== Plxna4, Plexin-A4 in Mus musculus ==

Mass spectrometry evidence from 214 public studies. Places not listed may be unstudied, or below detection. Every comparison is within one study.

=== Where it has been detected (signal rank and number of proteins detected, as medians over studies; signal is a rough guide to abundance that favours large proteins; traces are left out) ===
- thalamus	#300 of 8800 (1 study)
- quadriceps muscle	#220 of 4000 (1 study)
- cultured hippocampal neurons	#300 of 4400 (1 study)
- prefrontal cortex	#440 of 5600 (4 studies, 380 to 1300)
- mixed forebrain culture	#340 of 3300 (1 study)
- cortical neurons (Mus musculus with West Nile virus)	#530 of 4800 (1 study)
- hippocampal neurons	#670 of 7300 (2 studies, 180 to 1200)
- visceral adipose tissue	#630 of 6300 (2 studies, 160 to 1100)
- hippocampal slice culture	#340 of 1800 (1 study)
- subcutaneous adipose tissue	#660 of 6200 (2 studies, 130 to 1200)
- cortico-hippocampal neurons	#530 of 3800 (1 study)
- adipose tissue	#840 of 6500 (1 study)
- cortical neurons	#800 of 5200 (8 studies, middle half 640 to 1000)
- hippocampus	#820 of 4300 (40 studies, middle half 470 to 1100)
- dentate gyrus	#780 of 3800 (2 studies, 710 to 840)
- ventral tegmental area	#720 of 3200 (1 study)
- cerebral cortex	#900 of 4800 (14 studies, middle half 560 to 1200)
- striatum	#990 of 5400 (8 studies, middle half 820 to 1500)
- primary neurons	#1300 of 9200 (1 study)
- cortex	#1000 of 5400 (2 studies, 940 to 1100)
- corpus callosum	#1100 of 5100 (2 studies, 770 to 1500)
- brain	#1200 of 5000 (42 studies, middle half 570 to 1700)
- medial prefrontal cortex	#850 of 2400 (1 study)
- hypothalamus	#1400 of 6200 (6 studies, 650 to 2600)
- hippocampal CA pyramidal cell layer	#1100 of 3800 (1 study)
- blood myeloid cells	#1400 of 6000 (1 study)
- spinal cord	#1100 of 3300 (3 studies, 880 to 1400)
- nucleus accumbens	#1200 of 3400 (2 studies, 890 to 1400)
- forebrain	#1700 of 7600 (1 study)
- epididymal white adipose tissue	#1500 of 5300 (2 studies, 1200 to 1900)
- frontal cortex	#1700 of 5400 (2 studies)
- olfactory bulb	#1500 of 3600 (3 studies, 530 to 1600)
- dentate gyrus granule cell layer	#1500 of 3700 (1 study)
- embryonic cerebral cortex	#1900 of 6200 (2 studies, 1000 to 2800)
- brainstem	#1700 of 5000 (2 studies, 1600 to 1900)
- cerebellum	#2100 of 6300 (6 studies, 1100 to 2900)
- muscle	#1600 of 3500 (2 studies, 1200 to 2000)
- neocortex	#2100 of 5100 (1 study)
- cortical GFP-negative cells	#2000 of 4700 (1 study)
- brown adipose tissue	#2500 of 6000 (4 studies, 1200 to 3100)
- cortical cultures	#2200 of 4200 (1 study)
- natural killer cells	#2300 of 4600 (1 study)
- cortical astrocytes	#2900 of 6500 (1 study)
- colon	#3600 of 8800 (3 studies, 1800 to 6500)
- retina	#3000 of 5800 (3 studies, 2500 to 3100)
- cortical cultures (Mus musculus with Human alphaherpesvirus 1)	#2500 of 4100 (1 study)
- kidney glomerulus	#3800 of 8800 (1 study)
- thoracic aorta	#3800 of 7900 (1 study)
- lung fibroblasts	#3600 of 7100 (1 study)
- cardiomyocytes	#3200 of 5500 (1 study)
- midbrain	#3100 of 5100 (1 study)
- left ventricle	#3300 of 4900 (1 study)
- aorta	#3200 of 4800 (1 study)
- ovary	#3600 of 5900 (1 study)
- small intestine	#3900 of 6900 (1 study)
- NSC-34 cells	#3800 of 6300 (1 study)
- embryo head	#4200 of 7400 (1 study)
- skeletal muscle	#3800 of 6200 (2 studies, 2400 to 5300)
- sciatic nerve	#3800 of 5800 (2 studies, 2500 to 5000)
- dorsal root ganglion	#4300 of 7600 (2 studies, 2300 to 6300)
- right atrium	#3700 of 5500 (1 study)
- lung	#4700 of 7900 (7 studies, 2300 to 5300)
- Neuro-2a cells	#4600 of 7200 (2 studies, 4500 to 4700)
- hippocampal graft (Homo sapiens with Mus musculus)	#4900 of 7600 (1 study)
- jejunum	#5100 of 7600 (2 studies, 3800 to 6300)

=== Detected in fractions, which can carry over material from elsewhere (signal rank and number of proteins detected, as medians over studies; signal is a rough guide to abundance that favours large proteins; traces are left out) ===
- brain, membranes	#120 of 3900 (3 studies, 110 to 830)
- forebrain, integral membranes	#120 of 1900 (1 study)
- hippocampus, FACS-sorted mossy fiber synaptosomes	#210 of 2400 (1 study)
- cerebral cortex, synaptic membranes	#160 of 1100 (1 study)
- cerebral cortex, synaptoneurosomes	#380 of 5500 (2 studies, 190 to 570)
- brain, synaptoneurosomes	#340 of 4300 (1 study)
- brain, synaptic vesicles	#310 of 3100 (1 study)
- striatum, synaptosomes	#630 of 7800 (1 study)
- brain, extracellular vesicles	#400 of 2100 (3 studies, 300 to 980)
- brain, synaptosomes	#420 of 1800 (1 study)
- cerebral cortex, synaptosomes	#800 of 6400 (2 studies, 360 to 1200)
- cortical neuron neurites, neurites	#720 of 4500 (1 study)
- hippocampus, synaptosomes	#770 of 4800 (5 studies, 320 to 1100)
- striatum, synaptic membranes	#560 of 2400 (1 study)
- striatum synaptosomes, synaptosomes	#630 of 2500 (1 study)
- synaptosomes	#710 of 3000 (1 study)
- hippocampus, synaptic membranes	#810 of 2900 (1 study)
- frontal cortex, synaptosomes	#860 of 3100 (1 study)
- cortical neuron soma, soma	#1500 of 5800 (1 study)
- cerebral cortex, cytosol	#2100 of 8200 (1 study)
- hippocampus, cytosol	#2200 of 7800 (1 study)

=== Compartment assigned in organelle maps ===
- plasma membrane	cortical neurons, primary neurons, liver

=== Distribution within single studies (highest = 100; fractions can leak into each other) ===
- brain 100, liver 15, kidney 14
- hippocampus 100, cerebral cortex 97, cerebellum 33
- brain 100, liver 23, kidney 20
- brain 100, spleen 22, lung 18, bone marrow 14, down to stomach 8
- dorsal spinal cord 100, sciatic nerve 29, dorsal root ganglion 22
- hippocampus 100, olfactory bulb 86, frontal cortex 79, septum 73, down to cerebellum 32

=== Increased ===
- kidney of C57BL/6J mice | 4 weeks vs 1 week of age | 2.6× (n=10)
- neocortex lysate of CD-1 mice | E15.5 vs E14 | 2.9× (n=3)
- sciatic nerve of 12-week-old female mice | spared nerve injury vs sham surgery, 7 days after | 1.8× (n=6)
- sciatic nerve of 4-week-old female mice | spared nerve injury vs sham surgery, 7 days after | 1.7× (n=6)
- sciatic nerve of 12-week-old male mice | spared nerve injury vs sham surgery, 7 days after | 1.8× (n=6)
- sciatic nerve of 4-week-old male mice | spared nerve injury vs sham surgery, 7 days after | 1.8× (n=6)

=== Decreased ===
- cultured dorsal root ganglion explants of adult wild-type mice | oxaliplatin (50 uM, 48 h) vs vehicle | 2.8× (n=4)
- cultured dorsal root ganglion explants of adult wild-type mice | oxaliplatin (25 uM, 48 h) vs vehicle | 1.8× (n=4)
- liver of mice | HPRT1 DsiRNA lipid nanoparticles vs no lipid nanoparticles, LDLR knockout | 3.6× (n=3)
- liver of mice | advanced NASH (fibrotic) vs normal | 1.9× (n=8)
- CD11b-positive microglia isolated from cerebrum of mice | APP NL-G-F knock-in vs wild type, 12 months old | 2.4× (n=3)

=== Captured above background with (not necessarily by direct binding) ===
- streptavidin pull-downs of biotinylated proteins from isolated cortical blood vessels of adult mice with astrocyte-specific AAV expression | astrocyte TurboID endfoot pull-down vs tdTomato control pull-down, both PBS-injected | quantified only in TurboID PBS (n=3)
- streptavidin pull-downs of biotinylated proteins from isolated cortical blood vessels of adult mice with astrocyte-specific AAV expression | astrocyte TurboID endfoot pull-down vs tdTomato control pull-down, both LPS-injected | quantified only in TurboID LPS (n=3)
- biotin-labeled proteins enriched from mouse cerebellum after in vivo photo-proximity labeling with GRID2 nanobody Nb381-DBF and labeling reagent 3 (Hyd-PEG4-dBt) | light irradiation (100 mA) vs no light | 2× (n=2)

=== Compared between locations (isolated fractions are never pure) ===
- Mus musculus | brain capillary fraction vs whole brain lysate | 10× lower (n=4)
- Mus musculus | isolated brain endothelial cells vs full brain tissue | 39× lower (n=4)
- Mus musculus synaptic membranes | cerebellum vs hippocampus, males | 2.2× lower (n=4)
- Mus musculus | cerebellum vs frontal cortex | 2.4× lower (n=8)
- Mus musculus | dorsal spinal cord vs dorsal root ganglia | 4.4× higher (n=6)
- Mus musculus | cranial vs spinal motor neurons, both untreated at 0 h | 2.2× higher (n=2)
- Mus musculus | kidney vs brain | 7.2× lower (n=2)
- Mus musculus | kidney vs brain | 5.1× lower (n=2)
- Mus musculus | liver vs brain | 6.7× lower (n=2)
- Mus musculus | liver vs brain | 4.4× lower (n=2)
- Mus musculus nuclear extract | lung vs liver, ZT7 | 4× higher (n=3)
- Mus musculus nuclear extract | lung vs liver, ZT10 | 7.3× higher (n=3)

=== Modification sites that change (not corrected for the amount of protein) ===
- S1629 phosphorylation (Q80UG2): quiescent primary lung fibroblasts from mice, grown to confluence in culture | 450 mOsm/l medium vs 350 mOsm/l control, both at 37 °C | 1.6× higher (n=2)
- S1629 phosphorylation (Q80UG2): quiescent primary lung fibroblasts from mice, grown to confluence in culture | 32 °C vs 37 °C, both in 350 mOsm/l medium | 1.6× higher (n=2)
- S1629 phosphorylation (Q80UG2): mouse NMuMG mammary epithelial cells stably expressing the indicated construct | full-length Fgfr2 overexpression vs GFP | 1.8× higher (n=4)
- Y1626 phosphotyrosine (Q80UG2): mouse NMuMG mammary epithelial cells stably expressing the indicated construct | Fgfr2 lacking exon 18 vs full-length Fgfr2 | 1.7× lower (n=3)